# MBLAC1 Metallo-beta-lactamase domain-containing protein 1 in Homo sapiens

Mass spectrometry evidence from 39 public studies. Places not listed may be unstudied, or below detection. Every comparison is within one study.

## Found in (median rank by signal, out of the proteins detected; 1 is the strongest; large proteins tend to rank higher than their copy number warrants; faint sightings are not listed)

- motor cortex [#850 of 3000 (1 study)]
- frontal cortex [#2200 of 4100 (1 study)]
- HEK293 Flp-In cells [#3500 of 8400 (1 study)]
- Flp-In 293 cells [#3800 of 7700 (1 study)]
- articular chondrocytes [#3700 of 7200 (1 study)]
- colon organoids [#3700 of 6800 (1 study)]
- umbilical vein endothelial cells [#3700 of 6500 (1 study)]
- cerebral organoids [#3900 of 6900 (2 studies, 3000 to 4800)]
- LNCaP cells [#4200 of 7700 (2 studies)]
- glioblastoma [#4500 of 8300 (2 studies, 4200 to 4800)]
- H1299 cells [#4500 of 7500 (2 studies)]
- U2OS cells [#4900 of 8700 (1 study)]
- hippocampal graft (Homo sapiens with Mus musculus) [#4600 of 7600 (1 study)]
- Ramos cells [#4400 of 6800 (1 study)]
- HEK293T cells [#4700 of 7800 (3 studies, 2300 to 6000)]
- PC-3 cells [#5000 of 8300 (2 studies, 3800 to 6100)]
- IMR-90 cells [#5100 of 8100 (1 study)]
- iPSC-derived dopaminergic neurons [#5400 of 8800 (1 study)]
- HepG2 cells [#5300 of 8200 (1 study)]
- prefrontal cortex [#5600 of 8500 (1 study)]
- medulloblastoma [#5500 of 8200 (1 study)]
- SW480 cells [#5600 of 8500 (1 study)]
- medulloblastoma tumor [#5500 of 8300 (1 study)]
- MDA-MB-231 cells [#6100 of 9400 (1 study)]
- Merkel cell carcinoma xenograft tumor (Homo sapiens with Mus musculus) [#6600 of 11000 (1 study)]

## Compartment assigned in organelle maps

- cytosol [U2OS cells]

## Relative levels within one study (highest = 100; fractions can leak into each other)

- SK-BR-3 cells 100, HCC70 cells 67, HCC1187 cells 65, BT-549 cells 64, down to HCC1954 cells 51

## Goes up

- 22Rv1 prostate cancer cells vs benign RWPE-1 cells, both in MEM [human 22Rv1 prostate cancer cells vs human RWPE-1 benign prostate epithelial cells]: 1.8× (n=3)
- late basophilic stage vs proerythroblast/early basophilic stage [FACS-sorted erythroid cells from in vitro differentiation of human CD34+ hematopoietic stem and progenitor cells]: 1.7× (n=4)
- E326K GCase overexpression vs empty vector [human Flp-In T-REx HEK293 cells inducibly expressing V5-FLAG-tagged GCase or empty vector]: 1.3× (n=2)
- elesclomol with CuCl2 vs vehicle (DMSO) [human HT-1080 fibrosarcoma cells]: 1.6× (n=3)
- erdafitinib-resistant vs parental [human JMSU1 bladder cancer cells]: 1.9× (n=3)
- LNCaP prostate cancer cells vs benign RWPE-1 cells, both in MEM [human LNCaP prostate cancer cells vs human RWPE-1 benign prostate epithelial cells]: 3× (n=3)
- temozolomide for 6 days vs untreated [human U251 glioblastoma cells under continuous temozolomide treatment]: 1.7× (n=5)

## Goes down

- triple-negative breast tumor vs matched adjacent non-tumor tissue [surgically resected breast tissue from patients with triple-negative breast cancer]: 2.8× (n=9)
- iPSC 201B7 vs parental dermal fibroblasts [human induced pluripotent stem cells 201B7 vs human dermal fibroblasts HDF1388 in culture]: quantified only in Fibroblasts (n=3)

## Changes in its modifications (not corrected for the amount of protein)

- S61 phosphorylation (A4D2B0): DYRK1A(WT)-SFB overexpression vs parental [human RPE-1 retinal pigment epithelial cells]: 1.4× higher (n=4)
- S61 phosphorylation (A4D2B0): kinase-dead DYRK1A(K188R)-SFB vs wild-type DYRK1A-SFB overexpression [human RPE-1 retinal pigment epithelial cells]: 1.7× lower (n=4)